## HexCer 18:0;O2/16:0

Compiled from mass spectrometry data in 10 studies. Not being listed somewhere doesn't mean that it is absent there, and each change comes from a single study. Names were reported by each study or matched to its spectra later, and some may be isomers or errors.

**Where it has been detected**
- blood plasma (Homo sapiens) [2 studies]
- liver (Mus musculus) [2 studies]
- liver (Homo sapiens) [1 study]
- urine (Homo sapiens) [1 study]
- stool (Homo sapiens) [1 study]
- MIA PaCa-2 cells (Homo sapiens) [1 study]
- C2C12 cells (Mus musculus) [1 study]
- RAW264.7 cells (Mus musculus) [1 study]
- inguinal adipose tissue (Mus musculus) [1 study]
- perigonadal adipose tissue (Mus musculus) [1 study]

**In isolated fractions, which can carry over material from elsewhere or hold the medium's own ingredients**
- RAW264.7 cells, dense microsomes (Mus musculus) [1 study]
- RAW264.7 cells, mitochondria (Mus musculus) [1 study]
- RAW264.7 cells, nucleus (Mus musculus) [1 study]
- RAW264.7 cells, plasma membrane (Mus musculus) [1 study]

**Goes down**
- romidepsin vs untreated — human Huh7 hepatocellular carcinoma cells — 2.6x (n=4)